Rattus norvegicus Pcna Proliferating cell nuclear antigen [P04961]

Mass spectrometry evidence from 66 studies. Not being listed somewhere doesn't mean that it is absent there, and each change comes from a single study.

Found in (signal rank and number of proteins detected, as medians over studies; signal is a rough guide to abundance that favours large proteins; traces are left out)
• thymus: #72 of 3800 (1 study)
• heart primordium: #160 of 7200 (1 study)
• INS-1 832/13 cells: #110 of 3200 (1 study)
• primitive heart tube: #230 of 7100 (1 study)
• INS-1 cells: #200 of 5000 (1 study)
• RCS cells: #210 of 3400 (1 study)
• INS-1E cells: #290 of 6300 (2 studies, 190 to 400)
• astrocytes: #250 of 3700 (1 study)
• oligodendrocyte precursor cells: #250 of 3400 (1 study)
• C6 cells: #180 of 1300 (1 study)
• spleen: #280 of 2600 (1 study)
• spermatids: #390 of 4200 (1 study)
• PC12 cells: #380 of 3600 (3 studies, 360 to 450)
• spermatocytes: #470 of 4300 (1 study)
• Sertoli cells: #520 of 4400 (1 study)
• ovary: #460 of 2400 (1 study)
• cultured neuronal cells: #940 of 6300 (1 study)
• testis: #670 of 3000 (4 studies, 630 to 830)
• skin: #420 of 780 (1 study)
• NR8383 cells: #980 of 3700 (2 studies, 830 to 1100)
• cardiomyocytes: #1000 of 3500 (4 studies, 680 to 1100)
• heart ventricle: #800 of 2100 (1 study)
• lung: #1400 of 5100 (3 studies, 1200 to 1900)
• NR8383 macrophages: #730 of 1300 (1 study)
• neurointermediate lobe of pituitary: #1800 of 7400 (2 studies, 1500 to 2100)
• spinal cord: #1600 of 5500 (4 studies, 820 to 3300)
• cardiomyocyte-neuron co-culture: #1100 of 2500 (1 study)
• cardiac fibroblasts: #1300 of 2800 (1 study)
• glomerulus: #1900 of 6200 (1 study)
• kidney: #1900 of 5100 (5 studies, 1500 to 3100)
• heart left ventricle: #1500 of 3300 (1 study)
• skeletal muscle: #1600 of 3400 (1 study)
• liver: #1700 of 3400 (8 studies, middle half 1400 to 2000)
• bone marrow mesenchymal stromal cells: #2600 of 7300 (1 study)
• atrial cardiomyocytes: #2100 of 4400 (1 study)
• kidney tubules: #2400 of 5900 (1 study)
• right atrium: #2500 of 5700 (1 study)
• cortical neurons: #1900 of 3300 (2 studies, 1300 to 2500)
• right ventricle: #2600 of 5300 (1 study)
• left atrium: #2700 of 5600 (1 study)
• left ventricle: #2700 of 5400 (1 study)
• heart: #2700 of 5400 (4 studies, 2500 to 3900)
• medial prefrontal cortex: #2600 of 4500 (1 study)
• cerebral cortex: #2400 of 3900 (1 study)
• prostate: #2500 of 3900 (1 study)
• frontal cortex: #3200 of 5800 (2 studies, 2700 to 3800)
• hippocampus: #4700 of 8500 (2 studies, 4100 to 5300)

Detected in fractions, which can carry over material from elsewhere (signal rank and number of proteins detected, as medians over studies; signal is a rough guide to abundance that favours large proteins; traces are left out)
• INS-1E cells, cytoplasm: #220 of 6800 (1 study)
• L6 myoblasts, membranes: #740 of 6200 (1 study)
• INS-1E cells, membranes: #1100 of 9300 (1 study)
• INS-1E cells, nucleus: #1200 of 9300 (1 study)

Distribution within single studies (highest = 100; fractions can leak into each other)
• spleen 100, testis 37, lung 13, liver 12, down to brain 2
• testis 100, lung 37, skeletal muscle 31, kidney 25
• tumor cell spheroids 100, microvascular fragment spheroids 64, angiotumoroids 29
• fractions of INS-1E cells: cytoplasm 100, whole 43, nucleus 19, membranes 12

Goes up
• right brain hemisphere of postnatal day 7 Wistar rat pups; hypoxia-ischemia with placebo vs sham surgery: 1.9× (n=12)
• right cerebral cortex of adult rats; MCAO with 1 day reperfusion vs sham: 1.5× (n=4)
• right cerebral cortex of adult rats; MCAO with 7 days reperfusion vs sham: 2.8× (n=4)
• cultured cortical neurons of rat; Staufen2 knockdown vs control shRNA: 1.6× (n=4)
• hearts of young Sprague-Dawley rats, males and females pooled; doxorubicin vs saline: 1.5× (n=6)
• ventricular heart tissue of 3-week-old rats; Rbm20 knockout vs wild type: 1.8× (n=8)
• hippocampus of young (1.5-month-old) male rats; NHE6 knockout vs wild type: 1.5× (n=7)
• hippocampus of 8.5-month-old male rats; NHE6 knockout vs wild type: 1.5× (n=7)
• liver of adult female Wistar rats; pregnancy (day 18 of gestation) vs non-pregnant: 1.6× (n=7)
• neonatal rat ventricular myocytes in culture; Tbx18 transduction vs GFP transduction: 1.7× (n=5)

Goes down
• angiotumoroids of primary rat breast tumor cells co-cultured with adipose-derived microvascular fragments in low-attachment culture vs spheroids of primary rat breast tumor cells grown in low-attachment culture; angiotumoroid (tumor cells plus microvascular fragments) vs tumor cell spheroid: 3.2× (n=4)
• angiotumoroids of primary rat breast tumor cells co-cultured with adipose-derived microvascular fragments in low-attachment culture vs spheroids of rat adipose-derived microvascular fragments grown in low-attachment culture; angiotumoroid (tumor cells plus microvascular fragments) vs microvascular fragment spheroid: 2.2× (n=4)
• rat INS-1E insulinoma cells; thapsigargin 200 nM (16 h) vs untreated: 1.5× (n=2)
• rat INS-1E insulinoma cells; thapsigargin 200 nM (24 h) vs untreated: 1.9× (n=2)
• membrane-enriched fraction of rat L6 myoblast cell line differentiated into myotubes; 3 days of differentiation vs undifferentiated myoblasts: 1.8× (n=3)
• membrane-enriched fraction of rat L6 myoblast cell line differentiated into myotubes; 7-day myotubes vs undifferentiated myoblasts: 2.1× (n=3)
• primary oligodendrocyte precursor cells from neonatal rat cortex, differentiated in culture; 6 days of differentiation vs undifferentiated: 2.8× (n=2)

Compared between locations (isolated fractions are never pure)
• femoral bone tissue of rats; defect callus with scaffold vs contralateral bone, non-diabetic rats, 21 days: 1.9× lower (n=4)
• femoral bone tissue of rats; defect callus with scaffold vs contralateral bone, diabetic rats, 21 days: 2.1× lower (n=4)
• Rattus norvegicus INS-1E cells; cytoplasm vs total lysate: 1.7× higher (n=3)
• Rattus norvegicus INS-1E cells; membrane fraction vs total lysate: 4.1× lower (n=3)
• Rattus norvegicus INS-1E cells; nucleus vs total lysate: 2.4× lower (n=3)
• Rattus norvegicus; liver vs brain: 5× higher (n=8, technical repeats)
• Rattus norvegicus; testis vs liver, both fresh frozen: 3.4× higher (n=4)
• Rattus norvegicus; testis vs kidney: 4× higher (n=4)
• Rattus norvegicus; testis vs liver: 2.6× higher (n=3)